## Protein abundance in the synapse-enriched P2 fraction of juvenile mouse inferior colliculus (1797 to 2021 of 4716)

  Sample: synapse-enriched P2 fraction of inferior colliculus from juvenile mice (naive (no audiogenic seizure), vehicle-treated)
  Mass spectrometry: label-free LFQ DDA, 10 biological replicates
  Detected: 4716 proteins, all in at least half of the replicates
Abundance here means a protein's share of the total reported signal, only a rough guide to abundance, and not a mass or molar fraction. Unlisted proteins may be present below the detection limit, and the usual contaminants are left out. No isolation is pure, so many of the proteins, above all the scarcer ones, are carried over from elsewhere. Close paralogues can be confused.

  Cacng2  66 ppm
  Scfd1  66 ppm
  Vps26a  66 ppm
  Cops6  66 ppm
  Abhd10  66 ppm
  Neo1  66 ppm
  Micu3  66 ppm
  Isyna1  66 ppm
  Kalrn  66 ppm
  Tbck  66 ppm
  Armc1  66 ppm
  Gde1  66 ppm
  Ybx1  65 ppm
  Slc17a7  65 ppm
  Iqsec3  65 ppm
  Adss2  65 ppm
  Hdgfl3  65 ppm
  Ipo5  65 ppm
  Crk  65 ppm
  FAM120A  65 ppm
  Apex1  65 ppm
  Kpna3  65 ppm
  Zc2hc1a  65 ppm
  Itm2b  65 ppm
  Kif5b  65 ppm
  Astn1  65 ppm
  Sh3glb1  65 ppm
  Sptbn4  65 ppm
  Pgm2l1  65 ppm
  Stub1  65 ppm
  Diras2  65 ppm
  Rapgef4  65 ppm
  Lyrm4  65 ppm
  Lypla1  65 ppm
  Dcakd  64 ppm
  Dgke  64 ppm
  Rras2  64 ppm
  Map7d1  64 ppm
  Dzank1  64 ppm
  Naa50  64 ppm
  Acsf2  64 ppm
  Rab24  64 ppm
  Txnrd2  64 ppm
  Ubqln1  64 ppm
  Bag5  64 ppm
  Lrrtm4  64 ppm
  Chp1  64 ppm
  Unk  64 ppm
  Mcts1  64 ppm
  Cisd2  64 ppm
  Ssr4  64 ppm
  Acp1  64 ppm
  Vps16  63 ppm
  Uba52/Ubc/Ubb  63 ppm
  Pfdn6  63 ppm
  Dip2b  63 ppm
  Iglon5  63 ppm
  Brsk2  63 ppm
  Eif4g2  63 ppm
  Rab39b  63 ppm
  Srgap3  63 ppm
  Elmod1  63 ppm
  Itpr2  63 ppm
  Acaca  63 ppm
  Dbt  63 ppm
  Scyl2  63 ppm
  Tpbg  63 ppm
  Hdgf  63 ppm
  Nlgn2  63 ppm
  Agl  63 ppm
  Cope  63 ppm
  Dlg2  63 ppm
  Ptgr3  63 ppm
  Rps6kc1  62 ppm
  Tsc22d3  62 ppm
  Vps26b  62 ppm
  Akr7a2  62 ppm
  Gabbr2  62 ppm
  Gpc4  62 ppm
  Sypl1  62 ppm
  Plcb4  62 ppm
  Heatr5b  62 ppm
  Atl2  62 ppm
  Gspt1  62 ppm
  Slc44a2  62 ppm
  Mesd  62 ppm
  Elavl1  61 ppm
  Uggt1  61 ppm
  Fkbp15  61 ppm
  Preb  61 ppm
  Mars1  61 ppm
  Ociad1  61 ppm
  Hectd4  61 ppm
  Gda  61 ppm
  Dap3  61 ppm
  Hnrnpc  61 ppm
  Gyg1  61 ppm
  Tfrc  61 ppm
  Rars1  61 ppm
  Ctnnd1  61 ppm
  Creld1  61 ppm
  Enah  61 ppm
  Ptprs  60 ppm
  Aimp1  60 ppm
  Copb1  60 ppm
  Gars1  60 ppm
  Srrm1  60 ppm
  Vcam1  60 ppm
  Pip4k2a  60 ppm
  Atic  60 ppm
  Ube2i  60 ppm
  Sdf2  60 ppm
  Dnah8  60 ppm
  Eif3k  60 ppm
  Erh  60 ppm
  Ctsa  60 ppm
  Emc7  60 ppm
  Mrpl40  60 ppm
  Ubxn6  60 ppm
  Map7d2  60 ppm
  Hnrnpdl  60 ppm
  Dnpep  60 ppm
  Arf4  59 ppm
  Tacc2  59 ppm
  Crat  59 ppm
  C1qb  59 ppm
  Gas7  59 ppm
  Slc7a14  59 ppm
  Oga  59 ppm
  Mff  59 ppm
  Snx6  59 ppm
  Crot  59 ppm
  Mtfr1l  59 ppm
  Pcdh1  59 ppm
  Eif1ax/Eif1a  59 ppm
  Mccc1  59 ppm
  Myef2  59 ppm
  Hsbp1  59 ppm
  Tpm4  59 ppm
  Asap1  59 ppm
  Ccdc136  59 ppm
  Ctsf  59 ppm
  Lnpep  59 ppm
  Uchl3/Uchl4  59 ppm
  Kcnd2  59 ppm
  Apoa1  59 ppm
  Selenof  59 ppm
  Atp6ap1  59 ppm
  Chmp2a  59 ppm
  Timm22  59 ppm
  Isca1  59 ppm
  Araf  58 ppm
  Nipsnap3b  58 ppm
  Faah  58 ppm
  Raly  58 ppm, seen in 7 of 10
  Pabpc4  58 ppm
  Pfdn1  58 ppm
  Gabrg2  58 ppm
  Exoc7  58 ppm
  Coasy  58 ppm
  Pdxp  58 ppm
  Clcn6  58 ppm
  Hsdl1  58 ppm
  Dnajb4  58 ppm
  Eif4g1  58 ppm
  Ptgds  58 ppm
  Ddx39b/Ddx39a  58 ppm
  Smap2  58 ppm
  Lgi2  58 ppm
  Dmxl1  58 ppm
  Pdk2  58 ppm
  Cops7a  58 ppm
  Cyp46a1  58 ppm
  Ipo7  58 ppm
  Hspa12b  58 ppm
  Rab31  58 ppm
  Lsm12  58 ppm
  Itgb8  58 ppm
  Cpeb2  58 ppm
  Scn1b  58 ppm
  Mob4  58 ppm
  Arhgap1  58 ppm
  Tbl2  58 ppm
  Cd82  57 ppm
  Gmps  57 ppm
  Map4k4  57 ppm
  Tns3  57 ppm
  Clybl  57 ppm
  Itgb1  57 ppm
  Msra  57 ppm
  Tp53bp2  57 ppm
  Acyp2  57 ppm
  Adsl  57 ppm
  Cntnap4  57 ppm
  Gsr  57 ppm
  Tars1  57 ppm
  Ilvbl  57 ppm
  Cdc42se2  57 ppm
  Dhx9  57 ppm
  Nras  57 ppm
  Cbln1  57 ppm
  Akr1b10  57 ppm
  Gsto1  57 ppm
  Twf2  57 ppm
  Cnpy3  57 ppm
  Naa15  56 ppm
  Rdh14  56 ppm
  Actr3b  56 ppm
  Eif4a3  56 ppm
  Strn  56 ppm
  Chid1  56 ppm
  Gpm6b  56 ppm
  Pgap1  56 ppm
  Cul3  56 ppm
  Git1  56 ppm
  Appl1  56 ppm
  Arhgap35  56 ppm
  Clip1  56 ppm
  Macroh2a1  56 ppm
  Lars1  56 ppm
  Luc7l2  56 ppm
  Kcnip4  56 ppm
  Trim3  56 ppm
  Cops8  56 ppm
  Pym1  56 ppm